# Mus musculus Fbln2 – Fibulin-2

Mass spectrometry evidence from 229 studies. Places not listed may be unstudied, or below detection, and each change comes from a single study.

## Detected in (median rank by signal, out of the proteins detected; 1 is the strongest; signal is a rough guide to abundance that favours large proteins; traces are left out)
lung fibroblasts  #36 of 7100 (1 study)
podocytes  #56 of 7400 (1 study)
skin fibroblasts  #73 of 5400 (1 study)
lymph node fibroblastic reticular cells  #60 of 2800 (1 study)
TtT/GF cells  #52 of 2000 (1 study)
pulmonary artery smooth muscle cells  #120 of 2200 (1 study)
tenocytes  #260 of 6200 (1 study)
amniotic fluid  #79 of 530 (1 study)
small mesenteric artery  #130 of 1100 (1 study)
thoracic aorta  #410 of 7900 (1 study)
ascites  #180 of 1500 (2 studies, 130 to 240)
MEF cells  #350 of 5100 (1 study)
cardiac outflow tract  #430 of 6200 (1 study)
cardiac endothelial cells  #270 of 2100 (1 study)
3T3-L1 adipocytes  #330 of 3000 (1 study)
middle cerebral artery  #220 of 1100 (1 study)
pericytes  #470 of 5000 (1 study)
superior mesenteric artery  #410 of 2400 (1 study)
pancreatic ductal adenocarcinoma xenograft (Homo sapiens with Mus musculus)  #460 of 2800 (1 study)
embryonic fibroblasts  #740 of 6400 (21 studies, middle half 240 to 1900)
cecal submucosal edema  #440 of 2100 (1 study)
iKras PDAC cells  #700 of 5100 (1 study)
fibroblasts  #880 of 7900 (1 study)
reprogrammed hepatocytes  #630 of 3800 (1 study)
aortic root  #500 of 2400 (1 study)
nucleus pulposus  #670 of 4300 (1 study)
NIH-3T3 cells  #770 of 5300 (6 studies, 300 to 4300)
blood plasma  #540 of 2400 (1 study)
aorta  #710 of 3600 (5 studies, 470 to 890)
aortic arch  #540 of 1700 (3 studies, 260 to 550)
CLU177 cells  #950 of 4100 (1 study)
synovial fluid  #670 of 2000 (1 study)
cerebrospinal fluid  #650 of 1800 (5 studies, 440 to 830)
renal proximal tubule cells  #720 of 2000 (1 study)
skin  #1200 of 5500 (2 studies, 340 to 2000)
posterior presomitic mesoderm  #1600 of 7400 (1 study)
neural progenitor cells  #960 of 2400 (1 study)
Pfa1 cells  #1300 of 4100 (1 study)
embryo head  #1700 of 7400 (1 study)
paw skin  #1700 of 6900 (2 studies, 1400 to 2000)
forepaw  #1200 of 3500 (1 study)
diaphragm  #1700 of 6100 (1 study)
Pfa1 embryonic fibroblasts  #1200 of 2800 (1 study)
MPC3 cells  #1100 of 2500 (1 study)
kidney medullary cells  #1500 of 4200 (1 study)
EpH4 cells  #1100 of 1800 (1 study)
skeletal muscle  #2100 of 6500 (3 studies, 2000 to 3200)
sciatic nerve  #1900 of 5500 (6 studies, 940 to 2800)
epididymal white adipose tissue  #2200 of 6700 (2 studies, 860 to 3500)
subcutaneous adipose tissue  #2100 of 6200 (2 studies, 1600 to 2600)
tendon  #1500 of 3000 (2 studies, 440 to 2500)
pancreatic cancer cells  #2300 of 7100 (1 study)
back skin  #1700 of 3600 (1 study)
colon (Mus musculus with Citrobacter rodentium)  #2000 of 4700 (1 study)
colon epithelial cells  #2300 of 6200 (2 studies, 590 to 4100)
heart left ventricle  #2000 of 4700 (2 studies, 1300 to 2800)
C2C12 myotubes  #1900 of 3800 (3 studies, 640 to 2500)
left atrium  #2200 of 5300 (2 studies, 1800 to 2600)
visceral adipose tissue  #2400 of 6400 (2 studies, 2300 to 2600)
stomach  #2700 of 7700 (3 studies, 2600 to 4000)
ovary  #2600 of 6900 (2 studies, 1100 to 4100)
right atrium  #2300 of 5500 (2 studies, 2000 to 2600)
neuroblastoma tumor  #2900 of 8200 (2 studies, 2800 to 3000)
glomerulus  #2100 of 4200 (3 studies, 1800 to 2600)
anterior presomitic mesoderm  #2800 of 7500 (1 study)
heart  #2200 of 4500 (12 studies, middle half 1900 to 2700)
subcutaneous white adipose tissue  #2600 of 6100 (3 studies, 2600 to 3400)
cardiomyocytes  #2600 of 5500 (1 study)
circle of Willis  #2200 of 4000 (1 study)
soleus muscle  #2400 of 4500 (4 studies, 1500 to 2700)
lung tumor  #2700 of 5500 (1 study)
somites  #3200 of 7500 (1 study)
lung  #3200 of 7100 (8 studies, middle half 2000 to 5200)
LM3 cells  #2800 of 5800 (1 study)
colon  #3000 of 6100 (6 studies, 1900 to 5200)
right ventricle  #2900 of 4900 (2 studies, 2500 to 3200)
small cell lung cancer cells  #3200 of 5700 (1 study)
lung adenocarcinoma cells  #3100 of 5500 (1 study)
left ventricle  #3100 of 5300 (2 studies, 2300 to 3900)
Neuro-2a cells  #3700 of 7200 (2 studies, 3200 to 4200)
distal colon  #3500 of 6000 (1 study)
gonadal adipose tissue  #3700 of 6400 (1 study)
E0771 cells  #3600 of 6000 (1 study)
spinal cord neural stem cells  #3500 of 5400 (1 study)
brown adipose tissue  #3700 of 6100 (3 studies, 3400 to 4000)
kidney  #4200 of 7500 (2 studies, 4100 to 4200)
proximal colon  #3700 of 5900 (1 study)
dorsal root ganglion  #4500 of 8800 (2 studies, 4200 to 4900)
spinal cord stem cell cultures  #4300 of 7700 (1 study)
bone marrow-derived macrophages  #4200 of 7000 (2 studies, 4100 to 4200)
jejunum  #4400 of 7600 (2 studies, 2300 to 6400)
large intestine  #4700 of 7300 (1 study)
adipose tissue  #4500 of 6500 (1 study)
pancreas  #5200 of 7900 (1 study)

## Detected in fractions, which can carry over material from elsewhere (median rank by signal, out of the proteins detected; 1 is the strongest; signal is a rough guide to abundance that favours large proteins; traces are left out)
pancreatic cancer cells, culture medium  #5 of 2800 (1 study)
SCLC cells, extracellular vesicles  #9 of 2300 (1 study)
3T3-J2 fibroblasts, culture medium  #9 of 1100 (1 study)
reprogrammed hepatocytes, culture medium  #26 of 1700 (1 study)
dermal fibroblasts, culture medium  #16 of 510 (3 studies, 12 to 19)
embryonic fibroblasts, culture medium  #46 of 2300 (2 studies, 24 to 67)
TKE2 cells, extracellular vesicles  #36 of 1200 (1 study)
mouse embryonic fibroblasts, extracellular vesicles  #21 of 380 (1 study)
iKras PDAC cells, RNA-bound proteins (OOPS interface)  #51 of 2200 (1 study)
pancreatic stellate cells, culture medium  #18 of 260 (1 study)
dermal fibroblasts, extracellular matrix  #16 of 180 (2 studies, 11 to 21)
C2C12 myotubes, culture medium  #43 of 1200 (1 study)
pancreatic ductal adenocarcinoma cells, integrin adhesion complexes  #26 of 420 (1 study)
fibroblasts, culture medium  #62 of 1900 (2 studies, 26 to 99)
primary myoblasts, cytoplasm  #100 of 3800 (1 study)
dermal microvascular endothelial cells, extracellular vesicles  #100 of 3300 (1 study)
pancreatic cancer cell lines, culture medium  #50 of 650 (1 study)
embryonic fibroblasts, membranes  #140 of 3700 (1 study)
MC3T3-E1 cells, matrix vesicles  #100 of 1600 (1 study)
4T1 cells, microvesicles  #74 of 460 (1 study)
AML12 cells, extracellular vesicles  #63 of 240 (1 study)
MC3T3-E1 osteoblasts, extracellular vesicles  #110 of 650 (1 study)
C2C12 cells, extracellular vesicles  #110 of 540 (1 study)
embryonic fibroblasts, cell surface  #120 of 570 (1 study)
brain endothelial cells, culture medium  #230 of 2000 (1 study)
astrocytes, culture medium  #350 of 3400 (1 study)
brain endothelial cells, extracellular vesicles  #430 of 4900 (1 study)
Renca cells, extracellular vesicles  #190 of 840 (1 study)
tail tendon, soluble fraction  #460 of 2600 (1 study)
embryonic fibroblasts, chromatin gradient fraction 4  #400 of 1900 (1 study)
hepatic stellate cells, membranes  #580 of 3900 (1 study)
heart, decellularized extracellular matrix  #530 of 2600 (1 study)
liver, extracellular matrix  #580 of 2800 (1 study)
hepatic stellate cells, cytosol  #660 of 3100 (1 study)
primary hepatocytes, culture medium  #660 of 2900 (1 study)
early differentiated embryonic stem cells, chromatin  #810 of 4200 (1 study)
heart left ventricle, soluble fraction  #960 of 5500 (1 study)
lung, nuclear extract  #2000 of 7400 (1 study)
gonadal white adipocytes, culture medium  #2000 of 6900 (1 study)

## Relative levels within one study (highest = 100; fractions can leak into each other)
left atrium 100, right atrium 77, left ventricle 48, right ventricle 42
subcutaneous white adipose tissue 100, stomach 55, gonadal adipose tissue 53, skeletal muscle 42, down to kidney 16
paw skin 100, sciatic nerve 98, dorsal root ganglion 24
posterior presomitic mesoderm 100, anterior presomitic mesoderm 39, somites 30
fractions of 4T1 cells: small extracellular vesicles 100, 2800 g pellet 56, motile vesicles 35, large extracellular vesicles 26, down to blebbisomes 10

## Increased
low-quality vs standard-quality feeder layer, medium at 6 h — conditioned medium of lethally irradiated mouse 3T3-J2 fibroblast feeder cells — 2.6-fold (n=3)
low-quality vs standard-quality feeder layer, medium at 16 h — conditioned medium of lethally irradiated mouse 3T3-J2 fibroblast feeder cells — 2.8-fold (n=3)
Lactobacillus reuteri lysate vs untreated, day 8 of differentiation — 3T3-L1 adipocytes differentiated in culture — 1.7-fold (n=4)
high-fat diet vs normal chow diet — aorta arch of adult male Ldlr-/- mice — 2.4-fold (n=5)
high-fat diet vs regular chow diet, 6 months — aorta of Ldlr-deficient mice — 3.6-fold (n=4)
angiotensin II infusion vs no angiotensin II, in control mice — whole aorta of Srf-floxed mice treated with tamoxifen — 1.6-fold (n=6)
Compound 27 Elovl1 inhibitor (5 days) vs vehicle — cytoplasmic fraction of bone marrow cells from INR leukemic mice co-cultured with bone marrow endothelial cells — 2.4-fold (n=3)
Compound 27 Elovl1 inhibitor (7 days) vs vehicle — membrane fraction of bone marrow cells from INR leukemic mice co-cultured with bone marrow endothelial cells — 3.7-fold (n=3)
T-cadherin siRNA vs control siRNA — C2C12 mouse myotubes — 1.6-fold (n=4)
sorafenib vs DMSO — C2C12 mouse myotubes — 2-fold (n=3)
Acly shRNA knockdown vs control — mouse C3H10T1/2 cells — 1.6-fold (n=3)
C. rodentium-attached vs non-attached cells, wild-type infection at 6 dpi — EpCAM+ colonic epithelial cells sorted from distal colon of C57BL/6 mice — 4.4-fold (n=3)
C. rodentium-attached vs non-attached cells, CRM12 infection at 6 dpi — EpCAM+ colonic epithelial cells sorted from distal colon of C57BL/6 mice — 3.4-fold (n=3)
treated vs untreated — distal colon of mice — 1.6-fold (n=8)
CYLD-deficient vs wild-type, day 3 of reprogramming — mouse embryonic fibroblasts and early iPSC colonies during reprogramming with Yamanaka factors — 47-fold (n=3)
CYLD-deficient vs wild-type, day 4 of reprogramming — mouse embryonic fibroblasts and early iPSC colonies during reprogramming with Yamanaka factors — 9-fold (n=3)
8 weeks high-fat diet vs 8 weeks regular chow — epididymal visceral white adipose tissue of mice — 4.9-fold (n=5)
4 weeks high-fat diet then 4 weeks chow vs 8 weeks regular chow — epididymal visceral white adipose tissue of mice — 5.2-fold (n=5)
Ctu1 knockout vs control, both DMSO — mouse EPP2 pancreatic cancer cells with doxycycline-induced Cas9 — 2.2-fold (n=5)
Elp3 knockout vs control, both DMSO — mouse EPP2 pancreatic cancer cells with doxycycline-induced Cas9 — 2.6-fold (n=5)
50 nM rapamycin (40 h) vs DMSO in control cells — mouse EPP2 pancreatic cancer cells with doxycycline-induced Cas9 — 5.9-fold (n=5)
Ctu1 knockout vs control, both with 50 nM rapamycin — mouse EPP2 pancreatic cancer cells with doxycycline-induced Cas9 — 2.8-fold (n=5); this study has 3 more such comparisons
RDEB vs wild type, 3-4 weeks old — forepaws of mice — 2-fold (n=3)
Bud23 knockout (Mck-Cre) vs Cre-negative littermate control — hearts of 26-day-old Bud23 fl/fl mice — quantified only in Bud23 knockout (n=3)
heterozygous Chchd10 mutant knock-in vs wild type — heart tissue of mice — 1.6-fold (n=4)
cardiac-specific Cox10 knockout vs wild type — heart of young mice — 1.8-fold (n=5)
AAV wild-type Rbm20 vs PBS, in wild-type mice — hearts of mice — 2.6-fold (n=4)
Rbm20-R636Q homozygous (DCM) vs wild type, both given PBS — hearts of mice — 1.5-fold (n=4)
Rbm20 P635L knock-in vs wild type — NP-40 soluble fraction of left ventricles of 14-17 week old mice — 1.5-fold (n=6)
Rbm20 R636Q knock-in vs wild type — NP-40 soluble fraction of left ventricles of 14-17 week old mice — 1.4-fold (n=6)
old (20 months) vs young (3 months) — left ventricle of male C57BL/6J mice — 1.6-fold (n=5)
CGI-58 ASO vs control ASO, both on CDAHFD — liver of mice fed a choline-deficient, L-amino acid-defined, high-fat diet — 2.4-fold (n=6)
MC38 liver metastases vs intact liver — decellularized and ECM-enriched liver of C57BL/6 mice — 9.4-fold (n=4)
CCl4 vs olive oil control — liver of male C57BL/6 mice — 3-fold (n=3)
hepatocyte Tsc1 knockout with RagA GTP vs wild type — livers of adult female mice after 24 h fasting — 1.8-fold (n=4)
HCC recurrence vs no recurrence — distant normal liver tissue of mice with hepatocellular carcinoma — 2-fold (n=7)
high-fat diet vs normal chow diet — liver of mice — 1.6-fold (n=8)
bleomycin-induced fibrosis at day 28 vs healthy day 0 — lung tissue of mice — 3.1-fold (n=4)
bleomycin vs saline, in Vcan heterozygous mice — lung tissue of mice — 20-fold (n=3)
bleomycin (21 days) vs PBS, in wild type — lung of adult C57BL/6J mice — 3.6-fold (n=3)
p38a deletion (4-hydroxytamoxifen) vs ethanol vehicle — mouse mammary tumour cells with a conditional p38a (Mapk14) allele, SILAC-labelled cultures — 1.8-fold (n=7)
GCN2iB vs DMSO, in low arginine medium — mouse MBEC4 brain microvascular endothelial cells — 1.7-fold (n=3)
anoxia vs normoxia, both in soft collagen matrix — NIH 3T3 mouse fibroblasts embedded in 3D collagen type I matrices — 6.5-fold (n=3)
cerulein-induced acute pancreatitis vs sham — pancreas of mice — 2.3-fold (n=6)
ERK inhibitor (24 h) vs DMSO — primary myoblasts isolated from mouse gastrocnemius muscle and expanded in culture — 12-fold (n=3)
treated vs untreated — proximal colon of mice — 2-fold (n=8)
Pkp2 conditional knockout vs control — right ventricle of mice — 1.9-fold (n=5)
high-fat diet, L-NAME and chronic hypoxia vs standard chow diet — right ventricle of adult mice — 1.9-fold (n=4)
chronic hypoxia vs standard chow diet (normoxia) — right ventricle of adult mice — 2.2-fold (n=4)
smooth muscle-specific LRP1 knockout vs wild type — superior mesenteric artery of 14-week-old mice — 2.2-fold (n=4)
proximal tubule megalin deletion vs Cre-negative control, before cardiac arrest and CPR — 24 h urine collections from adult LRP2(fl/fl);apoE-Cre mice — quantified only in Megalin-deficient before (n=2)

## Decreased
1 µM angiotensin II vs control — small extracellular vesicles from mouse brain endothelial cells — 2-fold (n=3)
Mtch2 siRNA knockdown vs control siRNA — mitochondria isolated from immortalized mouse brown adipocytes differentiated in culture — 1.8-fold (n=4)
oxaliplatin (50 uM, 48 h) vs vehicle — cultured dorsal root ganglion explants of adult wild-type mice — 2.7-fold (n=4)
oxaliplatin (25 uM, 48 h) vs vehicle — cultured dorsal root ganglion explants of adult wild-type mice — 2.8-fold (n=4)
day 3 vs day 0 of reprogramming, wild-type — mouse embryonic fibroblasts and early iPSC colonies during reprogramming with Yamanaka factors — 20-fold (n=3)
200 nM halofuginone (5 h) vs untreated, in eIF2α A/A cells — mouse embryonic fibroblasts with non-phosphorylatable eIF2α (S51A, A/A) — 1.4-fold (n=2)
Lonp1 siRNA knockdown (48 h) vs non-targeting siRNA — immortalized mouse embryonic fibroblasts — 2.3-fold (n=3)
Lonp1 siRNA knockdown vs non-targeting siRNA, both in Clpp knockout cells — immortalized mouse embryonic fibroblasts — 1.9-fold (n=3)
1.5 mM IMT (48 h) vs untreated control — mouse embryonic fibroblasts — 2-fold (n=4)
medium from Atg7 knockout adipocytes vs medium from wild type adipocytes, both on high-fat diet — medium conditioned for 24 h by gonadal white adipose tissue adipocytes from high-fat-diet-fed mice — 2.3-fold (n=4)
4 weeks vs 1 week of age — kidney of C57BL/6J mice — 5.4-fold (n=10)
ethanol vs untreated, in wild-type cells — mouse kidney medullary (KM) cells — 10-fold (n=3)
ethanol vs untreated, in Bbs4 knockout cells — mouse kidney medullary (KM) cells — quantified only in Bbs4 KO untreated (n=3)
NPLC0393 vs no NPLC0393, both with CCl4 — liver of male C57BL/6 mice — 2.1-fold (n=3)
Adh5 knockout vs wild type, both bleomycin-treated — lung of adult C57BL/6J mice — 2.2-fold (n=3)
low arginine vs normal arginine medium, both with DMSO — mouse MBEC4 brain microvascular endothelial cells — 1.9-fold (n=3)
day 21 vs day 7 of osteogenic differentiation — matrix vesicles isolated from extracellular matrix of MC3T3-E1 mouse osteoblast cultures — 1.3-fold (n=3)
osmotic stress (sucrose 450 mosm/L, 24 h) vs control medium, both mock transfected — mouse embryonic fibroblast (MEF) cells — 1.6-fold (n=5)
osmotic stress (sucrose 450 mosm/L, 24 h) vs control medium, both Bpgm knockdown — mouse embryonic fibroblast (MEF) cells — 2-fold (n=5)
valinomycin with oleic acid vs valinomycin alone — mouse NIH-3T3 fibroblasts — 2.2-fold (n=3)
Erk1 R84H vs wild-type Erk1, day 3 — NIH3T3 mouse fibroblast stable clones expressing human Erk1 — 1.7-fold (n=3)
BB94 vs DMSO — conditioned medium of cultured pancreatic cancer cells derived from KPCP mouse tumors — 1.8-fold (n=3)
4 weeks vs 1 week of age — spleen of C57BL/6J mice — 5.9-fold (n=10)

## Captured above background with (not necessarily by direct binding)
wild-type bait pull-down vs control pull-down — affinity pull-downs from cultured mouse cells — quantified only in wild-type bait (n=3)

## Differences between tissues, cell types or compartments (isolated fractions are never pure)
MoVes vs small EVs — extracellular vesicles from mouse 4T1 breast cancer cells — 2.5-fold lower (n=3)
distal vs proximal colon epithelium — Mus musculus — 2-fold higher (n=4)
kidney vs liver, ZT7 — Mus musculus nuclear extract — 1.9-fold higher (n=3)
left atrium vs left ventricle — heart tissue of mice — 1.8-fold higher (n=3)
lung vs liver, ZT7 — Mus musculus nuclear extract — 4.4-fold higher (n=3)
posterior PSM vs anterior PSM — Mus musculus — 2.5-fold higher (n=3)
right atrium vs right ventricle — heart tissue of mice — 1.8-fold higher (n=3)

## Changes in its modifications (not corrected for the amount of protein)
S386 phosphorylation (P37889): dexamethasone vs untreated, both insulin-stimulated — mouse 3T3-L1 adipocytes differentiated in culture — 3.9-fold lower (n=4)
S386 phosphorylation (P37889): day 3 vs day 1 after plating, Erk1 R84H — mouse NIH3T3 cell clones stably expressing human Erk1 — 2.3-fold higher (n=3)
S574 phosphorylation (P37889): dexamethasone vs untreated, both insulin-stimulated — mouse 3T3-L1 adipocytes differentiated in culture — 2.5-fold lower (n=4)
S574 phosphorylation (P37889): dexamethasone vs untreated, both unstimulated — mouse 3T3-L1 adipocytes differentiated in culture — 3-fold lower (n=4)
S574 phosphorylation (P37889): TNF vs untreated, both unstimulated — mouse 3T3-L1 adipocytes differentiated in culture — 2.2-fold higher (n=4)
S574 phosphorylation (P37889): 32 °C vs 37 °C, both in 350 mOsm/l medium — quiescent primary lung fibroblasts from mice, grown to confluence in culture — 1.6-fold higher (n=2)
S574 phosphorylation (P37889): Fgfr2 lacking exon 18 vs full-length Fgfr2 — mouse NMuMG mammary epithelial cells stably expressing the indicated construct — quantified only in Fgfr2-FL (n=4)
T377 O-GalNAc glycosylation (P37889): Galnt3 knockout vs wild type — submandibular gland of six-month-old male mice — 1.3-fold higher (n=2)
T391 phosphorylation (P37889): chronic insulin vs untreated, both insulin-stimulated — mouse 3T3-L1 adipocytes differentiated in culture — 1.8-fold higher (n=4)